## Chlorocebus sabaeus Remodeling and spacing factor 1 (RSF1)

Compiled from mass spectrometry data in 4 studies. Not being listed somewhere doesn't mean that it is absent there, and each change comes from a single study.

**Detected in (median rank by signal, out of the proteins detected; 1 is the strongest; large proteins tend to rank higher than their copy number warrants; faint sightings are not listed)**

Vero E6 cells: rank 1600 of 6100 (1 study)
Vero E6 cells (Chlorocebus sabaeus with Severe acute respiratory syndrome coronavirus 2): rank 1800 of 4400 (3 studies, 1600 to 2700)
COS-7 cells: rank 4400 of 7900 (1 study)